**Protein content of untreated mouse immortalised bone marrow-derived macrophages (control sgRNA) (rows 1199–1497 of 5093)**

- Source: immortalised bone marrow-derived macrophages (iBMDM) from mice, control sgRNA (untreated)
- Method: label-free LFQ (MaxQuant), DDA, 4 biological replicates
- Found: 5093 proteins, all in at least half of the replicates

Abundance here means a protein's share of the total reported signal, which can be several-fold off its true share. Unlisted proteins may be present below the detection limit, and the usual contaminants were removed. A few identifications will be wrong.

gene,accession,amount (%)
Rpf1,Q7TND5,0.017
Lonp1,Q8CGK3,0.017
Niban2,Q8R1F1,0.017
Cd9,P40240,0.017
Tmed5,Q9CXE7,0.017
Txnl1,Q8CDN6,0.017
Znf207,Q9JMD0,0.017
Got1,P05201,0.017
Dohh,Q99LN9,0.017
Snap23,O09044,0.017
Ctbp2,P56546,0.017
Rps28,P62858,0.017
Dctn1,O08788,0.017
Nop10,Q9CQS2,0.017
Ddx46,Q569Z5,0.017
Mms19,Q9D071,0.017
Mtco2,P00405,0.017
Ncoa5,Q91W39,0.017
Rnf40,Q3U319,0.017
Lactb,Q9EP89,0.017
Creg1,O88668,0.017
Ppp1r14b,Q62084,0.017
Ptpa,P58389,0.017
Rttn,Q8R4Y8,0.016
Smyd5,Q3TYX3,0.016
Cfp,P11680,0.016
Mrps25,Q9D125,0.016
Mrpl12,Q9DB15,0.016
Sun2,Q8BJS4,0.016
Man2b1,O09159,0.016
Dusp3,Q9D7X3,0.016
Nup155,Q99P88,0.016
Plpbp,Q9Z2Y8,0.016
Cdk18,Q04899,0.016
Tagln2,Q9WVA4,0.016
Ppm1g,Q61074,0.016
Stx4,P70452,0.016
Sar1a,P36536,0.016
Txndc12,Q9CQU0,0.016
Dock2,Q8C3J5,0.016
Ppp1r8,Q8R3G1,0.016
Ebna1bp2,Q9D903,0.016
Csnk2a2,O54833,0.016
Atp6v0d1,P51863,0.016
Rrp12,Q6P5B0,0.016
Nop14,Q8R3N1,0.016
Prkcd,P28867,0.016
Arfip1,G5E8V9,0.016
Wdr5,P61965,0.016
Vamp8,O70404,0.016
Rrm1,P07742,0.016
Prpf6,Q91YR7,0.016
Nifk,Q91VE6,0.016
Recql5,Q8VID5,0.016
Sh3kbp1,Q8R550,0.016
Rsu1,Q01730,0.016
Rps24,P62849,0.016
Tbca,P48428,0.016
Ndufa4,Q62425,0.016
Imp4,Q8VHZ7,0.016
H2-D1/H2-L,P01899,0.016
Nudt21,Q9CQF3,0.016
Fyb1,O35601,0.016
Abhd5,Q9DBL9,0.016
Atp6ap1,Q9R1Q9,0.016
Psmb2,Q9R1P3,0.016
Hdac1,O09106,0.016
Tor1aip2,Q8BYU6,0.016
Psmc6,P62334,0.016
Cwc22,Q8C5N3,0.016
Slc2a1,P17809,0.016
Lgals3bp,Q07797,0.016
Uchl1,Q9R0P9,0.016
Dnajc7,Q9QYI3,0.016
Cotl1,Q9CQI6,0.016
Eed,Q921E6,0.016
Mki67,E9PVX6,0.016
Fmnl1,Q9JL26,0.016
Atp5if1,O35143,0.016
Usp15,Q8R5H1,0.016
Ythdc1,E9Q5K9,0.016
Ndufb4,Q9CQC7,0.016
Sephs1,Q8BH69,0.015
Snrpb2,Q9CQI7,0.015
Armc6,Q8BNU0,0.015
Cst3,P21460,0.015
Manba,Q8K2I4,0.015
Otud6b,Q8K2H2,0.015
Dglucy,Q8BH86,0.015
Sqor,Q9R112,0.015
Cnot2,Q8C5L3,0.015
Nop9,Q8BMC4,0.015
Vrk1,Q80X41,0.015
Lypla1,P97823,0.015
Pdhb,Q9D051,0.015
Dstn,Q9R0P5,0.015
Ppp1r18,Q8BQ30,0.015
Rbm27,Q5SFM8,0.015
Sdhb,Q9CQA3,0.015
Thoc7,Q7TMY4,0.015
Hmgn5,Q9JL35,0.015
Drg1,P32233,0.015
Naa40,Q8VE10,0.015
Ipo4,Q8VI75,0.015
Wdfy4,E9Q2M9,0.015
Mcts1/Mcts2,Q9DB27,0.015
Cd180,Q62192,0.015
Snrpa,Q62189,0.015
Epb41,P48193,0.015
Prpf40a,Q9R1C7,0.015
Glmn,Q8BZM1,0.015
Pmm2,Q9Z2M7,0.015
Smarcc1,P97496,0.015
Dcaf13,Q6PAC3,0.015
Sdhc,Q9CZB0,0.015
Brix1,Q9DCA5,0.015
Dbnl,Q62418,0.015
Apmap,Q9D7N9,0.015
Exosc4,Q921I9,0.015
Dcps,Q9DAR7,0.015
Atp6v1e1,P50518,0.015
Lamtor1,Q9CQ22,0.015
Slc25a3,Q8VEM8,0.015
Pck2,Q8BH04,0.015
Spcs2,Q9CYN2,0.015
Arhgap45,Q3TBD2,0.015
Akap8,Q9DBR0,0.015
Mrps16,Q9CPX7,0.015
Yy1,Q00899,0.015
Sirpa,P97797,0.015
Pmpcb,Q9CXT8,0.015
Morf4l2,Q9R0Q4,0.015
Srgap2,Q91Z67,0.015
Prrc2c,Q3TLH4,0.015
Prrc2a,Q7TSC1,0.015
Cd14,P10810,0.015
Cox7b,P56393,0.015
Uba2,Q9Z1F9,0.015
Ptcd3,Q14C51,0.015
Mrpl14,Q9D1I6,0.015
P10404,P10404,0.015
Rab21,P35282,0.015
Seh1l,Q8R2U0,0.015
Nt5c3b,Q3UFY7,0.015
Psma4,Q9R1P0,0.015
Arpc5,Q9CPW4,0.014
Ccdc47,Q9D024,0.014
Gfer,P56213,0.014
Cluh,Q5SW19,0.014
Rraga/Rragb,Q80X95,0.014
Lcp2,Q60787,0.014
Anxa6,P14824,0.014
Rbm7,Q9CQT2,0.014
Bcap31,Q61335,0.014
Lrrc47,Q505F5,0.014
Copb2,O55029,0.014
Etv6,P97360,0.014
Paat,Q9D2Q3,0.014
Top1,Q04750,0.014
Uba7,Q9DBK7,0.014
Ubap2l,Q80X50,0.014
Ndufb9,Q9CQJ8,0.014
Lyn,P25911,0.014
Capns1,O88456,0.014
Mmgt1,Q8K273,0.014
Fabp4,P04117,0.014
Dnajb1,Q9QYJ3,0.014
Adissp,Q9D1K7,0.014
Kif20a,P97329,0.014
Pin4,Q9CWW6,0.014
Atp2a3,Q64518,0.014
Mbp,P04370,0.014
Rpl18,P35980,0.014
Bzw2,Q91VK1,0.014
Crk,Q64010,0.014
Spc24,Q9D083,0.014
Hnrnpdl,Q9Z130,0.014
Pdcd11,Q6NS46,0.014
Abt1,Q9QYL7,0.014
Erap1,Q9EQH2,0.014
Arih1,Q9Z1K5,0.014
Ptpre,P49446,0.014
Rab14,Q91V41,0.014
Abracl,Q4KML4,0.014
Dnaja3,Q99M87,0.014
Dcaf7,P61963,0.014
Ncapd2,Q8K2Z4,0.014
Mrpl38,Q8K2M0,0.014
Hspb7,P35385,0.014
Pls3,Q99K51,0.014
Uba5,Q8VE47,0.014
Ybx3,Q9JKB3,0.014
Sh3bgrl,Q9JJU8,0.014
Smc2,Q8CG48,0.014
Ezh1,P70351,0.014
Maz,P56671,0.014
Sympk,Q80X82,0.014
Armc1,Q9D7A8,0.014
Sar1b,Q9CQC9,0.014
Mrps9,Q9D7N3,0.014
Adgre1,Q61549,0.014
Gk,Q64516,0.014
Casp8,O89110,0.014
Mfsd10,Q9D2V8,0.014
Coro1b,Q9WUM3,0.014
Pygb,Q8CI94,0.014
Hsd17b12,O70503,0.014
Tmem214,Q8BM55,0.014
Dtx3l,Q3UIR3,0.014
Zc3h11a,Q6NZF1,0.014
Hk2,O08528,0.014
Ppp1cb,P62141,0.014
Eef1b,O70251,0.014
Rnps1,Q99M28,0.014
Sri,Q6P069,0.014
Psmd10,Q9Z2X2,0.014
Casp3,P70677,0.014
Snx9,Q91VH2,0.014
Lims1,Q99JW4,0.014
Nup43,P59235,0.014
Pepd,Q11136,0.014
Mmp12,P34960,0.014
Ywhab,Q9CQV8,0.014
Mrpl13,Q9D1P0,0.014
Rpl7l1,Q9D8M4,0.014
Dgkz,Q80UP3,0.014
Pafah1b1,P63005,0.014
Lap3,Q9CPY7,0.013
Nmt1,O70310,0.013
Inip,Q3TXT3,0.013
Aifm1,Q9Z0X1,0.013
Gtf2e1,Q9D0D5,0.013
Cox17,P56394,0.013
Polr1a,O35134,0.013
Qdpr,Q8BVI4,0.013
Prkar1a,Q9DBC7,0.013
Plod3,Q9R0E1,0.013
Pdcd6,P12815,0.013
Tpm1,P58771,0.013
Grk2,Q99MK8,0.013
Vps4a,Q8VEJ9,0.013
Gstm1,P10649,0.013
Etf1,Q8BWY3,0.013
Atad3a,Q925I1,0.013
Tsr1,Q5SWD9,0.013
Dnajc11,Q5U458,0.013
Lpl,P11152,0.013
Uchl5,Q9WUP7,0.013
Syne3,Q4FZC9,0.013
Nfkb1,P25799,0.013
Frg1,P97376,0.013
Parn,Q8VDG3,0.013
Ndufa9,Q9DC69,0.013
Pus1,Q9WU56,0.013
Vcpip1,Q8CDG3,0.013
Gosr1,O88630,0.013
Mrpl3,Q99N95,0.013
Was,P70315,0.013
Mfge8,P21956,0.013
Acox3,Q9EPL9,0.013
Nup62,Q63850,0.013
Vipas39,Q8BGQ1,0.013
Mtdh,Q80WJ7,0.013
Rbpj,P31266,0.013
Rab3gap2,Q8BMG7,0.013
Dck,P43346,0.013
Ilf2,Q9CXY6,0.013
Smc4,Q8CG47,0.013
Wdr55,Q9CX97,0.013
Afg3l2,Q8JZQ2,0.013
Ppp1cc,P63087,0.013
Ptpn12,P35831,0.013
Hagh,Q99KB8,0.013
Selenon,D3Z2R5,0.013
Apoo,Q9DCZ4,0.013
Tmem9b,Q9JJR8,0.013
Wdhd1,P59328,0.013
Ube2c,Q9D1C1,0.013
Rab2a,P53994,0.013
Sptbn1,Q62261,0.013
Pik3r4,Q8VD65,0.013
Bysl,O54825,0.013
Me2,Q99KE1,0.013
Septin11,Q8C1B7,0.013
Ctdp1,Q7TSG2,0.013
Usp19,Q3UJD6,0.013
Lbr,Q3U9G9,0.013
Brk1,Q91VR8,0.013
Mrps5,Q99N87,0.013
Scamp2,Q9ERN0,0.013
Fxr1,Q61584,0.013
Cers2,Q924Z4,0.013
Supt5h,O55201,0.013
Asrgl1,Q8C0M9,0.013
Tial1,P70318,0.013
Arcn1,Q5XJY5,0.013
Gatm,Q9D964,0.013
Celf2,Q9Z0H4,0.013
Eif3j1/Eif3j2,Q3UGC7,0.013